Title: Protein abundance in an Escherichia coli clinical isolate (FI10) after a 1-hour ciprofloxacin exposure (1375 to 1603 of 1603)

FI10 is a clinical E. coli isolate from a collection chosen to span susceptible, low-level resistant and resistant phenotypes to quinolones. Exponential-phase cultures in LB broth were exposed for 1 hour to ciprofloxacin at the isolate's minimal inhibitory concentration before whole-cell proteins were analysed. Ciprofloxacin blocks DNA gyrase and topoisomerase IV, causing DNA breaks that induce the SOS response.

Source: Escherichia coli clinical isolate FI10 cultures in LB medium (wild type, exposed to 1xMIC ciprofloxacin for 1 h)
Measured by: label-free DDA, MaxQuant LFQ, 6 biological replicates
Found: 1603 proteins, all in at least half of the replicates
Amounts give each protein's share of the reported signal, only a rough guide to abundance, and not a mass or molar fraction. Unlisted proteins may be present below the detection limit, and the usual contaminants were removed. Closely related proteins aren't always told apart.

Gene	Share (ppm)	Seen in
yceG	15	6/6
FAZ83_06485	15	6/6
fliG	15	6/6
baeR	15	6/6
rnhB	15	6/6
FAZ83_17925	15	6/6
yebF	15	6/6
efeB	15	6/6
FAZ83_09290	15	5/6
FAZ83_14290	15	6/6
modC	15	6/6
ugpQ	14	6/6
tatD	14	6/6
tusB	14	6/6
igaA	14	6/6
FAZ83_09775	14	6/6
trpR	14	6/6
narX	14	6/6
djlA	14	6/6
fepB	14	6/6
asmA	14	5/6
rfaP	14	6/6
pyrI	14	6/6
ompF	14	6/6
FAZ83_10805	14	5/6
FAZ83_14930	14	6/6
mazE	14	6/6
cho	14	6/6
hisF	14	6/6
FAZ83_14360	13	6/6
FAZ83_09985	13	6/6
FAZ83_18770	13	6/6
tyrA	13	6/6
mltC	13	6/6
FAZ83_13685	13	6/6
nudC	13	5/6
cysH	13	6/6
sbcB	13	6/6
bioH	13	6/6
FAZ83_15380	13	6/6
chbB	13	6/6
recG	13	6/6
bdcA	13	6/6
FAZ83_14600	13	6/6
FAZ83_13625	13	6/6
yjjX	13	6/6
fliN	13	6/6
osmF	13	5/6
FAZ83_04900	13	6/6
rnhA	13	6/6
fucU	13	5/6
ECFI10_01357	13	6/6
ybgC	13	4/6
ruvX	13	6/6
pgeF	13	6/6
plsC	12	3/6
frmR	12	4/6
FAZ83_04970	12	6/6
mutM	12	5/6
gntK	12	5/6
yecC	12	6/6
glcB	12	5/6
amyA	12	6/6
yiaJ	12	5/6
purN	12	6/6
FAZ83_05235	12	6/6
FAZ83_21960	12	6/6
FAZ83_24385	12	6/6
wzc	11	4/6
FAZ83_00705	11	5/6
dinG	11	6/6
yghU	11	6/6
cspD	11	6/6
lplA	11	6/6
motA	11	6/6
rlmD	11	6/6
ispD	11	4/6
sbcC	11	6/6
pfkB	11	4/6
ampD	11	6/6
envC	11	5/6
FAZ83_17960	11	6/6
FAZ83_18915	11	6/6
glpT	11	6/6
FAZ83_02250	11	6/6
qorB	11	6/6
pcm	11	4/6
lolE	11	4/6
FAZ83_11280	11	6/6
dusB	11	6/6
ldtD	10	6/6
adiA	10	5/6
cheB	10	6/6
ECFI10_00239	10	6/6
dtd	10	6/6
rcsF	10	3/6
pbgA	10	6/6
rbn	9.9	6/6
tamA	9.9	6/6
fliL	9.9	6/6
FAZ83_21125	9.9	6/6
FAZ83_09260	9.8	6/6
glpB	9.7	5/6
ulaR	9.7	5/6
aroL	9.4	4/6
FAZ83_09390	9.3	5/6
FAZ83_21255	9.3	6/6
ygaP	9.2	5/6
gsiB	9.2	5/6
FAZ83_09735	9.2	5/6
FAZ83_22580	9.2	4/6
cpdA	9.1	3/6
rimJ	9.1	4/6
flgN	9.1	6/6
ratA	9	3/6
anmK	9	6/6
holA	9	5/6
FAZ83_08905	9	6/6
deoR	8.9	6/6
dcuR	8.9	5/6
FAZ83_08430	8.8	5/6
aroF	8.7	3/6
gloB	8.7	5/6
tesA	8.7	5/6
dhbA	8.6	6/6
FAZ83_22535	8.6	6/6
FAZ83_22330	8.6	6/6
FAZ83_12815	8.4	6/6
exuR	8.4	3/6
nuoK	8.3	3/6
FAZ83_16260	8.2	5/6
cobO	8.2	5/6
hemD	8.2	4/6
FAZ83_20330	8.1	5/6
FAZ83_11355	8.1	4/6
hmsP	8	5/6
xylG	8	3/6
FAZ83_05725	7.9	6/6
FAZ83_04185	7.9	6/6
FAZ83_12460	7.8	3/6
FAZ83_03225	7.8	6/6
FAZ83_04955	7.8	6/6
FAZ83_13470	7.8	4/6
sapF	7.7	4/6
FAZ83_02340	7.6	6/6
barA	7.6	5/6
glgB	7.6	6/6
hypE	7.5	6/6
cmoM	7.5	4/6
lapB	7.5	6/6
FAZ83_11605	7.4	6/6
FAZ83_08320	7.4	6/6
sdiA	7.4	6/6
ftsQ	7.3	5/6
hlyD	7.2	4/6
yhdE	7.2	6/6
FAZ83_04885	7.2	4/6
btuF	7.1	6/6
FAZ83_20945	7	4/6
FAZ83_04895	6.8	3/6
hslR	6.7	3/6
oppF	6.7	6/6
uhpA	6.7	6/6
holB	6.6	3/6
cls	6.6	4/6
FAZ83_02370	6.5	5/6
tsaA	6.5	5/6
yojI	6.4	5/6
mrdB	6.4	5/6
FAZ83_23535	6.4	3/6
FAZ83_04600	6.3	6/6
potF	6.2	6/6
FAZ83_02235	6	4/6
FAZ83_18140	5.9	6/6
hda	5.8	5/6
flgH	5.8	6/6
truC	5.7	6/6
glnD	5.7	4/6
yfhb	5.6	4/6
mobA	5.6	6/6
FAZ83_21975	5.6	6/6
bioD	5.5	3/6
pldB	5.4	4/6
hemA	5.4	4/6
rutR	5.3	5/6
cyaA	5.2	4/6
FAZ83_07525	5.2	3/6
gcvA	5	5/6
FAZ83_18975	5	3/6
FAZ83_08705	4.9	5/6
malT	4.7	4/6
fdhD	4.6	3/6
FAZ83_22155	4.4	3/6
FAZ83_05875	4.4	3/6
FAZ83_16120	4.3	4/6
yajO	4.1	5/6
mutT	4.1	3/6
cusR	4	5/6
topB	3.8	5/6
exoX	3.8	3/6
FAZ83_04450	3.7	5/6
zntR	3.7	5/6
narI	3.7	5/6
FAZ83_20275	3.6	4/6
FAZ83_03090	3.6	4/6
FAZ83_19635	3.5	4/6
sltY	3.4	3/6
dnaQ	3.3	3/6
recQ	3.2	3/6
rffC	3.1	3/6
recC	3	3/6
FAZ83_15130	3	3/6
motB	2.8	3/6
phoB	2.8	3/6
FAZ83_14565	2.8	4/6
ygfK	2.7	3/6
FAZ83_18125	2.6	3/6
purK	2.5	3/6
FAZ83_13070	2.4	3/6
ftsW	2.3	3/6
brnQ	2.3	3/6
pxpB	2.3	3/6
FAZ83_12750	2.3	3/6
rlmC	2.2	3/6
FAZ83_25045	2.1	3/6
yidZ	1.9	3/6
yccS	1.9	3/6
FAZ83_02870	1.8	3/6
FAZ83_13085	1.8	3/6